BTF3 Basic transcription factor 3 in Arabidopsis thaliana

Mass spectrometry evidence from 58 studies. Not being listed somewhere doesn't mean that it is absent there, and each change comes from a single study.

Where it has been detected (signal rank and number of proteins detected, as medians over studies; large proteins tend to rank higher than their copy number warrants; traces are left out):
- mature pollen | #290 of 3700 (1 study)
- whole plant | #540 of 4800 (4 studies, 300 to 850)
- rosette | #520 of 3100 (4 studies, 340 to 670)
- cultured cells | #680 of 4700 (2 studies, 390 to 970)
- seedling | #690 of 3900 (18 studies, middle half 410 to 930)
- root | #780 of 4800 (7 studies, 290 to 1900)
- cell suspension culture | #920 of 4800 (1 study)
- shoot | #940 of 4400 (5 studies, 630 to 1400)
- seed | #560 of 1400 (3 studies, 220 to 700)
- leaf epidermis | #950 of 3700 (1 study)
- leaf epidermis (Arabidopsis thaliana with Fusarium graminearum) | #1000 of 3600 (1 study)
- leaf | #1000 of 2700 (12 studies, middle half 590 to 1400)
- seedling (Arabidopsis thaliana with Actinacidiphila cocklensis) | #1300 of 2400 (1 study)
- seedling (Arabidopsis thaliana with Actinacidiphila bryophytorum) | #1400 of 2400 (1 study)

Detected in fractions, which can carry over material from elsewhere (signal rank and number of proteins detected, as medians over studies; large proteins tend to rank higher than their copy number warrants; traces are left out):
- germinating seed, heat-stable proteome | #92 of 490 (1 study)
- chloroplasts | #360 of 3700 (1 study)
- seedling, heat-stable proteome | #180 of 650 (1 study)
- leaf, cell wall | #440 of 2300 (1 study)
- seed, monosomes | #1200 of 6300 (1 study)
- cell suspension culture, soluble fraction | #1200 of 6000 (1 study)

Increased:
- seeds of Arabidopsis thaliana Col-0 | 48 h vs 26 h after imbibition | 1.7× (n=3)
- shoots of Arabidopsis thaliana seedlings | 48 h phosphate resupply vs continued phosphate starvation | 1.7× (n=4)

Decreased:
- 3-day-old Arabidopsis thaliana seedlings | bpg2 mutant with heterozygous uS10c deletion vs wild type | 1.5× (n=3)
- Arabidopsis thaliana plants | nitrogen starvation vs control with nitrogen, in atg5 knockout | 1.5× (n=4)

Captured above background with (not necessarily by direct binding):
- streptavidin pull-downs of biotinylated proteins from Arabidopsis thaliana seedlings | Turbo-FMT pull-down vs Turbo-YFP pull-down | 3.9× (n=3)